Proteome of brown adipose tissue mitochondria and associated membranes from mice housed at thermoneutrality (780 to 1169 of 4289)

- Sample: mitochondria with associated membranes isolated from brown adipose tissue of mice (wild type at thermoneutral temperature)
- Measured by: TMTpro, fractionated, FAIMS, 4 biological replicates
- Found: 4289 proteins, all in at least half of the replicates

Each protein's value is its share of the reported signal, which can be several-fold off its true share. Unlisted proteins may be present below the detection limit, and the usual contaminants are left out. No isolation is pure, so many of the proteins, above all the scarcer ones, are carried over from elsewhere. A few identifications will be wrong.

Gene name	Description	Abundance (%)
Pdp1	[Pyruvate dehydrogenase [acetyl-transferring]]-phosphatase 1, mitochondrial	0.027
Cdk2	Cyclin-dependent kinase 2	0.027
Hmgb1	High mobility group protein B1	0.027
Mrps6	Small ribosomal subunit protein bS6m	0.027
Timm21	Mitochondrial import inner membrane translocase subunit Tim21	0.027
Ces1f	Carboxylesterase 1F	0.027
Mrps30	Large ribosomal subunit protein mL65	0.027
Atp6v1c1	V-type proton ATPase subunit C 1	0.027
Copb2	Coatomer subunit beta'	0.027
Miga2	Mitoguardin 2	0.027
Npc2	NPC intracellular cholesterol transporter 2	0.027
Fbl	rRNA 2'-O-methyltransferase fibrillarin	0.027
Ckm	Creatine kinase M-type	0.027
Cryzl2	Quinone oxidoreductase-like protein 2	0.027
Top2b	DNA topoisomerase 2-beta	0.026
Rpl28	Large ribosomal subunit protein eL28	0.026
Chd4	Chromodomain-helicase-DNA-binding protein 4	0.026
Dmtn	Dematin	0.026
Ldb3	LIM domain-binding protein 3	0.026
Ldha	L-lactate dehydrogenase A chain	0.026
Mybpc2	Myosin-binding protein C, fast-type	0.026
Rps24	Small ribosomal subunit protein eS24	0.026
Ywhag	14-3-3 protein gamma	0.026
Oxsm	3-oxoacyl-[acyl-carrier-protein] synthase, mitochondrial	0.026
Gm20390	Gm20390 readthrough, Nucleoside diphosphate kinase	0.026
Casq1	Calsequestrin-1	0.026
Me1	NADP-dependent malic enzyme	0.026
Xdh	Xanthine dehydrogenase/oxidase	0.026
Nudt13	NAD(P)H pyrophosphatase NUDT13, mitochondrial	0.026
Lrp1	Prolow-density lipoprotein receptor-related protein 1	0.026
Synm	Synemin	0.026
Ckap5	Cytoskeleton-associated protein 5	0.026
Nefh	Neurofilament heavy polypeptide	0.026
Coa7	Cytochrome c oxidase assembly factor 7	0.026
Cct7	T-complex protein 1 subunit eta	0.026
Hacl1	2-hydroxyacyl-CoA lyase 1	0.026
Atp6v1a	V-type proton ATPase catalytic subunit A	0.026
Pycr2	Pyrroline-5-carboxylate reductase 2	0.026
Gnao1	Guanine nucleotide-binding protein G(o) subunit alpha	0.026
Rps19	Small ribosomal subunit protein eS19	0.026
Flot2	Flotillin-2	0.025
Fn1	Fibronectin	0.025
Col4a2	Collagen alpha-2(IV) chain	0.025
Tmem177	Transmembrane protein 177	0.025
Ppp2r1a	Serine/threonine-protein phosphatase 2A 65 kDa regulatory subunit A alpha isoform	0.025
Naxe	NAD(P)H-hydrate epimerase	0.025
Slc30a9	Proton-coupled zinc antiporter SLC30A9, mitochondrial	0.025
Psmc3	26S proteasome regulatory subunit 6A	0.025
Gnai2	Guanine nucleotide-binding protein G(i) subunit alpha-2	0.025
Smc3	Structural maintenance of chromosomes protein 3	0.025
Copb1	Coatomer subunit beta	0.025
Mtx3	Metaxin	0.025
Myof	Myoferlin	0.025
Col1a2	Collagen alpha-2(I) chain	0.025
Rab1b	Ras-related protein Rab-1B	0.025
Pgk2	Phosphoglycerate kinase 2	0.025
Serpina1d	Alpha-1-antitrypsin 1-4	0.025
Mtdh	Protein LYRIC	0.025
Eif5a	Eukaryotic translation initiation factor 5A-1	0.025
Rab18	Ras-related protein Rab-18	0.025
Prdx2	Peroxiredoxin-2	0.025
Pgrmc1	Membrane-associated progesterone receptor component 1	0.025
Chchd7	Coiled-coil-helix-coiled-coil-helix domain-containing protein 7	0.025
Sardh	Sarcosine dehydrogenase, mitochondrial	0.025
Eif2s3x	Eukaryotic translation initiation factor 2 subunit 3, X-linked	0.025
Eprs1	Bifunctional glutamate/proline--tRNA ligase	0.025
Sntb1	Beta-1-syntrophin	0.025
Ccdc51	Mitochondrial potassium channel	0.025
Akr1a1	Aldo-keto reductase family 1 member A1	0.025
Vapb	Vesicle-associated membrane protein-associated protein B	0.025
Psmc5	26S proteasome regulatory subunit 8	0.025
Cox7c	Cytochrome c oxidase subunit 7C, mitochondrial	0.025
Pfkl	ATP-dependent 6-phosphofructokinase, liver type	0.025
Copg1	Coatomer subunit gamma-1	0.025
Lama2	Laminin subunit alpha-2	0.025
Uba1	Ubiquitin-like modifier-activating enzyme 1	0.025
Psmd1	26S proteasome non-ATPase regulatory subunit 1	0.025
Mlec	Malectin	0.025
Pon3	Serum paraoxonase/lactonase 3	0.025
Mmab	Corrinoid adenosyltransferase MMAB	0.024
Ccdc47	PAT complex subunit CCDC47	0.024
Gna11	Guanine nucleotide-binding protein subunit alpha-11	0.024
Mtfp1	Mitochondrial fission process protein 1	0.024
Obscn	Obscurin	0.024
Ktn1	Isoform of Q61595, Kinectin	0.024
Mthfd1	C-1-tetrahydrofolate synthase, cytoplasmic	0.024
Dnajc15	DnaJ homolog subfamily C member 15	0.024
Rhoa	Transforming protein RhoA	0.024
Nmnat3	Nicotinamide/nicotinic acid mononucleotide adenylyltransferase 3	0.024
Hnrnpr	Heterogeneous nuclear ribonucleoprotein R	0.024
Fxr1	RNA-binding protein FXR1	0.024
Mrps26	Small ribosomal subunit protein mS26	0.024
Pcbd2	Isoform of Q9CZL5, 4a-hydroxytetrahydrobiopterin dehydratase	0.024
Adck1	AarF domain-containing protein kinase 1	0.024
Csde1	Cold shock domain-containing protein E1	0.024
Tdrkh	Tudor and KH domain-containing protein	0.024
Mrpl41	Large ribosomal subunit protein mL41	0.024
Arpc5	Actin-related protein 2/3 complex subunit 5	0.024
Tpm1	Isoform of P58771, Tropomyosin alpha-1 chain	0.024
Scd1	Acyl-CoA desaturase 1	0.024
Mrpl28	Large ribosomal subunit protein bL28m	0.024
Septin11	Septin-11	0.024
Ugp2	UTP--glucose-1-phosphate uridylyltransferase	0.024
Cisd2	CDGSH iron-sulfur domain-containing protein 2	0.024
Cab39	Calcium-binding protein 39	0.024
Mrpl43	Isoform of Q99N89, 39S ribosomal protein L43, mitochondrial	0.024
Mrpl46	Large ribosomal subunit protein mL46	0.024
Abhd16a	Phosphatidylserine lipase ABHD16A	0.024
Ca5b	Carbonic anhydrase 5B, mitochondrial	0.024
Stim1	Stromal interaction molecule 1	0.024
Hdhd2	Haloacid dehalogenase-like hydrolase domain-containing protein 2	0.023
Gnb1	Guanine nucleotide-binding protein G(I)/G(S)/G(T) subunit beta-1	0.023
Set	Protein SET	0.023
Emc1	ER membrane protein complex subunit 1	0.023
Asah1	Acid ceramidase	0.023
Slc27a2	Long-chain fatty acid transport protein 2	0.023
Itga1	Integrin alpha-1	0.023
Eif2s1	Eukaryotic translation initiation factor 2 subunit 1	0.023
Yars1	Tyrosine--tRNA ligase, cytoplasmic	0.023
Dhrs1	Dehydrogenase/reductase SDR family member 1	0.023
Erp29	Endoplasmic reticulum resident protein 29	0.023
Parp1	Poly [ADP-ribose] polymerase 1	0.023
Reep5	Isoform of Q60870, Receptor expression-enhancing protein	0.023
Micos13	MICOS complex subunit MIC13	0.023
Gusb	Beta-glucuronidase	0.023
S100a6	Protein S100-A6	0.023
Maip1	m-AAA protease-interacting protein 1, mitochondrial	0.023
Sfn	14-3-3 protein sigma	0.023
Xpo1	Exportin-1	0.023
Ndufaf4	NADH dehydrogenase [ubiquinone] 1 alpha subcomplex assembly factor 4	0.023
Lman1	Protein ERGIC-53	0.023
Txn	Thioredoxin	0.023
Acaa1a	3-ketoacyl-CoA thiolase A, peroxisomal	0.023
Agpat2	1-acyl-sn-glycerol-3-phosphate acyltransferase beta	0.023
Prx	Periaxin	0.023
Mterf2	Transcription termination factor 2, mitochondrial	0.023
Psmc1	26S proteasome regulatory subunit 4	0.023
Pam16	Mitochondrial import inner membrane translocase subunit TIM16	0.023
Esyt2	Extended synaptotagmin-2	0.023
Gys1	Glycogen [starch] synthase, muscle	0.023
Ckap4	Cytoskeleton-associated protein 4	0.023
Napa	Alpha-soluble NSF attachment protein	0.023
Ran	GTP-binding nuclear protein Ran	0.023
Nucb1	Nucleobindin-1	0.023
Ndufaf2	NADH dehydrogenase [ubiquinone] 1 alpha subcomplex assembly factor 2	0.023
H2bc3	Histone H2B type 1-B	0.023
Mrps34	Small ribosomal subunit protein mS34	0.023
Msra	Mitochondrial peptide methionine sulfoxide reductase	0.023
Eif4a3	Eukaryotic initiation factor 4A-III	0.023
Tnnc2	Troponin C, skeletal muscle	0.023
Rps21	Small ribosomal subunit protein eS21	0.023
Ddx41	Probable ATP-dependent RNA helicase DDX41	0.023
Mcat	Malonyl-CoA-acyl carrier protein transacylase, mitochondrial	0.023
Lama4	Laminin subunit alpha-4	0.023
Dnajb11	DnaJ homolog subfamily B member 11	0.023
Rpl31	Large ribosomal subunit protein eL31	0.023
Rpl10	Large ribosomal subunit protein uL16	0.022
Oxa1l	Mitochondrial inner membrane protein OXA1L	0.022
Yars2	Tyrosine--tRNA ligase, mitochondrial	0.022
Rpl23	Large ribosomal subunit protein uL14	0.022
Gpam	Glycerol-3-phosphate acyltransferase 1, mitochondrial	0.022
Gtf2i	General transcription factor II-I	0.022
Uggt1	UDP-glucose:glycoprotein glucosyltransferase 1	0.022
Rras	Ras-related protein R-Ras	0.022
Hspb1	Heat shock protein beta-1	0.022
Dhrs7	Dehydrogenase/reductase SDR family member 7	0.022
Foxred1	FAD-dependent oxidoreductase domain-containing protein 1	0.022
Rac3	Ras-related C3 botulinum toxin substrate 3	0.022
Calm3	Calmodulin-3	0.022
Rdh14	Retinol dehydrogenase 14	0.022
Parl	Presenilin-associated rhomboid-like protein, mitochondrial	0.022
Mgll	Monoglyceride lipase	0.022
Bcl2l13	Bcl-2-like protein 13	0.022
Slc25a16	Solute carrier family 25 member 16	0.022
Rock1	Rho-associated protein kinase 1	0.022
Pdlim5	PDZ and LIM domain protein 5	0.022
Fam210a	Protein FAM210A	0.022
Trarg1	Trafficking regulator of GLUT4 1	0.022
Bzw1	eIF5-mimic protein 2	0.022
Psap	Prosaposin	0.022
Apoo	MICOS complex subunit Mic26	0.022
Ssbp1	Single-stranded DNA-binding protein, mitochondrial	0.022
Bckdk	Branched-chain alpha-ketoacid dehydrogenase kinase	0.022
Tha1	L-threonine aldolase	0.022
Slc1a5	Neutral amino acid transporter B(0)	0.022
Ndufaf5	Arginine-hydroxylase NDUFAF5, mitochondrial	0.021
Aqp1	Aquaporin-1	0.021
Cluh	Isoform of Q5SW19, Clustered mitochondria protein homolog	0.021
Mfn1	Mitofusin-1	0.021
Mtg1	Mitochondrial ribosome-associated GTPase 1	0.021
Tbl2	Transducin beta-like protein 2	0.021
Adh1	Alcohol dehydrogenase 1	0.021
Sf3b2	Splicing factor 3B subunit 2	0.021
Prkaca	cAMP-dependent protein kinase catalytic subunit alpha	0.021
Dtymk	Thymidylate kinase	0.021
Ruvbl2	RuvB-like 2	0.021
Grsf1	G-rich sequence factor 1	0.021
Mrpl9	Large ribosomal subunit protein bL9m	0.021
Acyp2	Acylphosphatase-2	0.021
C3	Complement C3	0.021
Ap3b1	AP-3 complex subunit beta-1	0.021
Rtn4	Reticulon-4	0.021
Kdsr	3-ketodihydrosphingosine reductase	0.021
Hp1bp3	Heterochromatin protein 1-binding protein 3	0.021
Rps15a	Small ribosomal subunit protein uS8	0.021
Srpra	Signal recognition particle receptor subunit alpha	0.021
Srp72	Signal recognition particle subunit SRP72	0.021
Mrpl2	Large ribosomal subunit protein uL2m	0.021
Mrpl55	Large ribosomal subunit protein mL55	0.021
Smarca5	SWI/SNF-related matrix-associated actin-dependent regulator of chromatin subfamily A member 5	0.021
Dnaja1	DnaJ homolog subfamily A member 1	0.021
Atxn2	Ataxin-2	0.021
Rpl30	Large ribosomal subunit protein eL30	0.021
Rpl27	Large ribosomal subunit protein eL27	0.021
Srrt	Serrate RNA effector molecule homolog	0.021
Mrpl20	Large ribosomal subunit protein bL20m	0.021
Fam136a	Protein FAM136A	0.021
Tsfm	Elongation factor Ts, mitochondrial	0.021
Prpf6	Pre-mRNA-processing factor 6	0.021
Dnaja2	DnaJ homolog subfamily A member 2	0.021
Naa15	N-alpha-acetyltransferase 15, NatA auxiliary subunit	0.021
Timm23	Mitochondrial import inner membrane translocase subunit Tim23	0.021
Sgpl1	Sphingosine-1-phosphate lyase 1	0.021
Dnajc3	DnaJ homolog subfamily C member 3	0.021
Noa1	Nitric oxide-associated protein 1	0.021
Myo1b	Unconventional myosin-Ib	0.021
Mrps21	Small ribosomal subunit protein bS21m	0.021
Atad1	Outer mitochondrial transmembrane helix translocase	0.021
Pcmt1	Protein-L-isoaspartate(D-aspartate) O-methyltransferase	0.021
Gdi2	Rab GDP dissociation inhibitor beta	0.02
Guf1	Translation factor Guf1, mitochondrial	0.02
Eif5b	Eukaryotic translation initiation factor 5B	0.02
Vps35	Vacuolar protein sorting-associated protein 35	0.02
Gdi1	Rab GDP dissociation inhibitor alpha	0.02
Slc25a46	Mitochondrial outer membrane protein SLC25A46	0.02
Lipa	Lysosomal acid lipase/cholesteryl ester hydrolase	0.02
Rpl11	Large ribosomal subunit protein uL5	0.02
Stt3b	Dolichyl-diphosphooligosaccharide--protein glycosyltransferase subunit STT3B	0.02
Cct3	T-complex protein 1 subunit gamma	0.02
Cct5	T-complex protein 1 subunit epsilon	0.02
Dek	Protein DEK	0.02
Rab12	Ras-related protein Rab-12	0.02
Ola1	Obg-like ATPase 1	0.02
Abce1	ATP-binding cassette sub-family E member 1	0.02
Dbi	Acyl-CoA-binding protein	0.02
Ppox	Protoporphyrinogen oxidase	0.02
Hmox2	Heme oxygenase 2	0.02
Armc1	Armadillo repeat-containing protein 1	0.02
Mrps28	Small ribosomal subunit protein bS1m	0.02
Dync1i2	Cytoplasmic dynein 1 intermediate chain 2	0.02
Epb41l1	Isoform of Q9Z2H5, Band 4.1-like protein 1	0.02
Rbmx	RNA-binding motif protein, X chromosome	0.02
Rdh13	Retinol dehydrogenase 13	0.02
Pcna	Proliferating cell nuclear antigen	0.02
Ubr4	E3 ubiquitin-protein ligase UBR4	0.02
Mrpl50	Large ribosomal subunit protein mL50	0.02
Ndufab1	Acyl carrier protein, mitochondrial	0.02
Rps28	Small ribosomal subunit protein eS28	0.02
Prpf19	Pre-mRNA-processing factor 19	0.02
Cox7b	Cytochrome c oxidase subunit 7B, mitochondrial	0.02
Iba57	Iron-sulfur cluster assembly factor IBA57, mitochondrial	0.02
Htatip2	Protein HTATIP2	0.02
Qdpr	Dihydropteridine reductase	0.02
Tars1	Threonine--tRNA ligase 1, cytoplasmic	0.02
Sars2	Serine--tRNA ligase, mitochondrial	0.02
Dhx9	ATP-dependent RNA helicase A	0.02
Snx6	Sorting nexin-6	0.02
Nudt7	Peroxisomal coenzyme A diphosphatase NUDT7	0.02
Rab2a	Ras-related protein Rab-2A	0.02
Nudc	Nuclear migration protein nudC	0.02
Acot13	Acyl-coenzyme A thioesterase 13	0.02
Erap1	Endoplasmic reticulum aminopeptidase 1	0.02
Plbd1	Phospholipase B-like 1	0.02
H1-4	Histone H1.4	0.02
Ranbp2	E3 SUMO-protein ligase RanBP2	0.02
Dnm1l	Dynamin-1-like protein	0.02
H2-D1	H-2 class I histocompatibility antigen, D-B alpha chain	0.019
Fscn1	Fascin	0.019
Sec22b	Vesicle-trafficking protein SEC22b	0.019
Comt	Catechol O-methyltransferase	0.019
Tamm41	Phosphatidate cytidylyltransferase, mitochondrial	0.019
Rps25	Small ribosomal subunit protein eS25	0.019
Mt-Cyb	Cytochrome b	0.019
Suox	Sulfite oxidase, mitochondrial	0.019
Rps20	Small ribosomal subunit protein uS10	0.019
Mrpl58	Large ribosomal subunit protein mL62	0.019
Stt3a	Dolichyl-diphosphooligosaccharide--protein glycosyltransferase subunit STT3A	0.019
Eftud2	116 kDa U5 small nuclear ribonucleoprotein component	0.019
Pfkp	ATP-dependent 6-phosphofructokinase, platelet type	0.019
Hars1	Histidine--tRNA ligase, cytoplasmic	0.019
Gns	N-acetylglucosamine-6-sulfatase	0.019
Srsf3	Serine/arginine-rich splicing factor 3	0.019
Sf3b1	Splicing factor 3B subunit 1	0.019
Gk	Glycerol kinase	0.019
Mrpl1	Large ribosomal subunit protein uL1m	0.019
Ca4	Carbonic anhydrase 4	0.019
Ptpmt1	Phosphatidylglycerophosphatase and protein-tyrosine phosphatase 1	0.019
Chmp4b	Charged multivesicular body protein 4b	0.019
Hint3	Adenosine 5'-monophosphoramidase HINT3	0.019
Gsr	Glutathione reductase, mitochondrial	0.019
Rps12	Small ribosomal subunit protein eS12	0.019
Gfpt1	Glutamine--fructose-6-phosphate aminotransferase [isomerizing] 1	0.019
Itga7	Integrin alpha-7	0.019
Slc25a15	Mitochondrial ornithine transporter 1	0.019
Psmd2	26S proteasome non-ATPase regulatory subunit 2	0.019
Gapdhs	Glyceraldehyde-3-phosphate dehydrogenase, testis-specific	0.019
Fdx1	Adrenodoxin, mitochondrial	0.019
Fastkd2	FAST kinase domain-containing protein 2, mitochondrial	0.019
Hnrnpul2	Heterogeneous nuclear ribonucleoprotein U-like protein 2	0.019
Ptcd2	Pentatricopeptide repeat-containing protein 2, mitochondrial	0.019
Cyb5b	Cytochrome b5 type B	0.019
Uba1y	Ubiquitin-like modifier-activating enzyme 1 Y	0.019
Eif5	Eukaryotic translation initiation factor 5	0.018
Prkcsh	Glucosidase 2 subunit beta	0.018
Arpc4	Actin-related protein 2/3 complex subunit 4	0.018
Nif3l1	NIF3-like protein 1	0.018
Fxn	Frataxin, mitochondrial	0.018
Pakap	Isoform of O54931, Paralemmin A kinase anchor protein	0.018
Rock2	Rho-associated protein kinase 2	0.018
Nipsnap1	Protein NipSnap homolog 1	0.018
Mcu	Calcium uniporter protein, mitochondrial	0.018
Stx12	Syntaxin-12	0.018
Guk1	Guanylate kinase	0.018
Ca2	Carbonic anhydrase 2	0.018
Uso1	General vesicular transport factor p115	0.018
Prorp	Mitochondrial ribonuclease P catalytic subunit	0.018
Nars1	Asparagine--tRNA ligase, cytoplasmic	0.018
Erp44	Endoplasmic reticulum resident protein 44	0.018
Ctnnb1	Catenin beta-1	0.018
Hmga1	High mobility group protein HMG-I/HMG-Y	0.018
Nudt19	Acyl-coenzyme A diphosphatase NUDT19	0.018
Psmd6	26S proteasome non-ATPase regulatory subunit 6	0.018
Ddx1	ATP-dependent RNA helicase DDX1	0.018
Pars2	Probable proline--tRNA ligase, mitochondrial	0.018
Ppp1ca	Serine/threonine-protein phosphatase PP1-alpha catalytic subunit	0.018
Ahcy	Adenosylhomocysteinase	0.018
Hdhd3	Haloacid dehalogenase-like hydrolase domain-containing protein 3	0.018
Flot1	Flotillin-1	0.018
Parva	Alpha-parvin	0.018
Gls	Glutaminase kidney isoform, mitochondrial	0.018
Dnajc28	DnaJ homolog subfamily C member 28	0.018
Diaph1	Isoform of O08808, Protein diaphanous homolog 1	0.018
Mrpl10	Large ribosomal subunit protein uL10m	0.018
Rab5c	Ras-related protein Rab-5C	0.018
Cpq	Carboxypeptidase Q	0.018
Cdc42	Cell division control protein 42 homolog	0.018
Sgcd	Delta-sarcoglycan	0.018
Mrpl22	Large ribosomal subunit protein uL22m	0.018
Tjp2	Tight junction protein 2	0.018
Dctn1	Dynactin subunit 1	0.018
Eif3c	Eukaryotic translation initiation factor 3 subunit C	0.018
Rps17	Small ribosomal subunit protein eS17	0.018
Nsdhl	Sterol-4-alpha-carboxylate 3-dehydrogenase, decarboxylating	0.018
Coro1c	Coronin-1C	0.018
Asph	Aspartyl/asparaginyl beta-hydroxylase	0.018
G3bp2	Ras GTPase-activating protein-binding protein 2	0.018
Atp2b1	Plasma membrane calcium-transporting ATPase 1	0.018
Tfb1m	Dimethyladenosine transferase 1, mitochondrial	0.018
Scfd1	Sec1 family domain-containing protein 1	0.018
Ndufb1	NADH dehydrogenase [ubiquinone] 1 beta subcomplex subunit 1	0.018
Mtres1	Mitochondrial transcription rescue factor 1	0.018
Sugct	Succinyl-CoA:glutarate CoA-transferase	0.018
Gstm1	Glutathione S-transferase Mu 1	0.018
Akr1b1	Aldo-keto reductase family 1 member B1	0.018
Tnxb	Tenascin XB	0.017
Ehd4	EH domain-containing protein 4	0.017
Pgd	6-phosphogluconate dehydrogenase, decarboxylating	0.017
Romo1	Reactive oxygen species modulator 1	0.017
Slc25a32	Solute carrier family 25 member 32	0.017
Pzp	Pregnancy zone protein	0.017
Cps1	Carbamoyl-phosphate synthase [ammonia], mitochondrial	0.017
Mapk1	Mitogen-activated protein kinase 1	0.017
Ctnnd1	Catenin delta-1	0.017
Ctsf	Cathepsin F	0.017
Sypl1	Synaptophysin-like protein 1	0.017
Mtnd5	NADH-ubiquinone oxidoreductase chain 5	0.017
Itprid2	Protein ITPRID2	0.017
Cnrip1	CB1 cannabinoid receptor-interacting protein 1	0.017
Cul4b	Cullin-4B	0.017
Iqcf3	Isoform of Q9D498, IQ domain-containing protein F3	0.017
Lonp2	Lon protease homolog 2, peroxisomal	0.017
Bzw2	eIF5-mimic protein 1	0.017
Arl8a	ADP-ribosylation factor-like protein 8A	0.017
Fam162a	Protein FAM162A	0.017
Myl12a	Isoform of Q3THE2, Myosin, light chain 12A, regulatory, non-sarcomeric	0.017
Ndrg2	Protein NDRG2	0.017
Mcam	Cell surface glycoprotein MUC18	0.017
Eef1d	Elongation factor 1-delta	0.017
Os9	Protein OS-9	0.017
Plpbp	Pyridoxal phosphate homeostasis protein	0.017